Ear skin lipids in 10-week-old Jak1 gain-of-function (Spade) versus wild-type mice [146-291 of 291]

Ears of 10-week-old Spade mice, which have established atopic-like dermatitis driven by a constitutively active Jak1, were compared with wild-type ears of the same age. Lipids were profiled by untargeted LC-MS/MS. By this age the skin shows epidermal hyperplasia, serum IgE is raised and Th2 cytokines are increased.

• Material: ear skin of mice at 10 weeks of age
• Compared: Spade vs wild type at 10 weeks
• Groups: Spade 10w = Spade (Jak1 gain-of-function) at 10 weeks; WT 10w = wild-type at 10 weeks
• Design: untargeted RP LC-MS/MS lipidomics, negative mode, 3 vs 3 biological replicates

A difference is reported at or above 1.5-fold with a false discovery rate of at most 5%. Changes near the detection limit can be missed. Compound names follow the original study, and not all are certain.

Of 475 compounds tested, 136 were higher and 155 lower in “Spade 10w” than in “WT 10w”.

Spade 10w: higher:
molecule	fold	consistent replicates
LPE 18:0	2.5×	3/3
FA 30:1	2.5×	3/3
LPG 22:6	2.5×	3/3
PC P-18:0/16:0	2.4×	3/3
Cer 18:1;O2/14:0	2.4×	3/3
PG 16:0_20:2	2.4×	3/3
Cer 18:2;O2/16:0;O	2.3×	3/3
Cer 17:1;O2/22:0	2.3×	3/3
LPG 16:0	2.3×	3/3
LPC 22:0	2.3×	3/3
CerEOS 70:4	2.2×	3/3
LPC 18:0	2.2×	3/3
PC P-18:0/20:4	2.2×	3/3
Cer 18:0;O3/22:0;O	2.1×	3/3
FA 16:2	2.1×	3/3
Cer 18:2;O2/26:0	2.1×	3/3
LPC 15:0	2.1×	3/3
FA 28:1	2.1×	3/3
LPE 22:0	2.1×	3/3
LPC 20:1	2×	3/3
SM 14:0;O2/20:0	2×	3/3
Cer 18:1;O2/32:2	2×	3/3
Cer 16:1;O2/24:0	2×	3/3
Cer 18:1;O2/18:1	2×	3/3
PG 18:0_18:1	2×	3/3
LPC 20:2	2×	3/3
Cer 18:1;O2/18:0	2×	3/3
FA 32:1	1.9×	3/3
LPE 16:0	1.9×	3/3
CerEOS 72:5	1.9×	3/3
FA 26:1	1.9×	3/3
FA 25:1	1.9×	3/3
LPC 20:0	1.9×	3/3
LPC 16:0	1.9×	3/3
PC P-16:0/22:5	1.9×	3/3
FA 34:2	1.8×	3/3
PI 18:0_22:5	1.8×	3/3
PS 16:0_20:4	1.8×	3/3
LPI 20:4	1.8×	3/3
Cer 18:1;O2/17:0	1.8×	3/3
Cer 18:0;O3/18:0	1.8×	3/3
Cer 22:0;O3/20:1;O	1.8×	3/3
PC 18:2_24:2	1.7×	3/3
FA 19:1	1.7×	3/3
Cer 18:0;O3/26:0;O	1.7×	3/3
HexCer 18:1;O2/26:0	1.7×	3/3
LPC 21:0	1.7×	3/3
CerEOS 67:4	1.7×	3/3
LPC 18:1	1.7×	3/3
PC P-18:0/18:1	1.7×	3/3
PE P-18:0/16:0	1.6×	3/3
PC 22:0_18:2	1.6×	3/3
LPG 24:0	1.6×	3/3
Cer 17:1;O2/20:1	1.6×	3/3
PI 18:1_18:1	1.6×	3/3
HexCer 18:1;O2/24:1	1.6×	3/3
Cer 18:1;O2/24:0;O	1.6×	3/3
HexCer 18:1;O2/24:0	1.6×	3/3
Cer 18:1;O2/17:0;O	1.6×	3/3
LPC 17:0	1.6×	3/3
PC 20:0_18:2	1.6×	3/3
PE P-16:0/24:4	1.6×	3/3
Cer 18:0;O2/18:0;O	1.5×	3/3
PC 22:1_18:2	1.5×	3/3

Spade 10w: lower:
compound	fold	consistent replicates
FAHFA 18:2/35:1	2.4×	3/3
Cer 17:1;O2/28:0	2.4×	3/3
Cer 17:1;O2/34:0;O	2.4×	3/3
Cer 17:1;O2/24:0;O	2.4×	3/3
FA 40:1	2.4×	3/3
PC P-16:0/18:1	2.4×	3/3
SM 14:1;O2/21:0	2.4×	3/3
FA 29:0	2.4×	3/3
FAHFA 18:2/35:0	2.3×	3/3
PC 19:1_18:2	2.3×	3/3
PC P-16:0/18:2	2.3×	3/3
SM 21:2;O2/20:0	2.3×	3/3
Cer 17:1;O2/30:0	2.3×	3/3
FAHFA 18:2/34:1	2.3×	3/3
PC 18:1_18:1	2.3×	3/3
FAHFA 18:2/36:2	2.3×	3/3
LPC 26:0	2.3×	3/3
PE 16:1_20:4	2.2×	3/3
FAHFA 18:2/33:1	2.2×	3/3
PE P-15:0/18:1	2.2×	3/3
Cer 17:1;O2/36:1;O	2.2×	3/3
PS 20:0_18:1	2.2×	3/3
SM 14:1;O2/22:0	2.2×	3/3
FA 30:0	2.2×	3/3
FA 32:0	2.2×	3/3
PI 16:1_16:1	2.1×	3/3
FA 42:1	2.1×	3/3
PE 17:0_18:1	2.1×	3/3
FAHFA 18:2/33:0	2.1×	3/3
PE 17:1_18:2	2.1×	3/3
Cer 17:1;O2/16:0;O	2.1×	3/3
PE P-18:0/18:2	2×	3/3
FA 36:1	2×	3/3
Cer 18:0;O2/16:0;O	2×	3/3
PI 16:0_16:2	2×	3/3
Cer 18:1;O2/38:1	2×	3/3
Cer 18:0;O3/17:0	2×	3/3
PC 18:1_22:6	2×	3/3
FA 24:0	1.9×	3/3
Cer 18:0;O2/22:0	1.9×	3/3
PE P-15:0/20:4	1.9×	3/3
PE P-15:0/18:2	1.9×	3/3
LPC 25:0	1.9×	3/3
PC 16:0_22:6	1.9×	3/3
Cer 18:0;O3/18:0;O	1.9×	3/3
PE 18:1_22:6	1.9×	3/3
PC 16:0_17:1	1.9×	3/3
SM 20:2;O2/20:0	1.9×	3/3
PE 15:0_18:1	1.9×	3/3
PC 18:0_22:6	1.9×	3/3
PC 24:0_18:1	1.8×	3/3
FA 31:0	1.8×	3/3
PE 18:1_20:1	1.8×	3/3
PI 17:0_18:2	1.8×	3/3
PC 17:1_18:1	1.8×	3/3
PS 18:0_22:6	1.8×	3/3
FAHFA 18:2/34:2	1.8×	3/3
SM 17:1;O2/22:0	1.8×	3/3
Cer 18:1;O2/26:0	1.8×	3/3
PS 22:0_18:1	1.8×	3/3
PC 23:0_18:1	1.7×	3/3
CerEOS 70:3	1.7×	3/3
PC 16:0_18:1	1.7×	3/3
PC 16:1_16:1	1.7×	3/3
PC 15:0_16:0	1.7×	3/3
SM 16:1;O2/16:0	1.6×	3/3
SM 14:1;O2/23:0	1.6×	3/3
PI 18:0_22:6	1.6×	3/3
PE 15:0_18:2	1.6×	3/3
PS 24:0_18:1	1.6×	3/3
PC 18:0_18:1	1.6×	3/3
PE P-17:0/18:1	1.6×	3/3
PE P-16:0/18:1	1.6×	3/3
HexCer 17:1;O2/26:0	1.6×	3/3
PC 14:0_16:0	1.6×	3/3
CerEOS 66:3	1.5×	3/3
PI 18:0_16:1	1.5×	3/3
Cer 17:1;O2/32:0	1.5×	3/3
PE 18:1_22:1	1.5×	3/3
CerEOS 69:4	1.5×	3/3
PC 25:0_18:2	1.5×	3/3
PE P-17:0/20:4	1.5×	3/3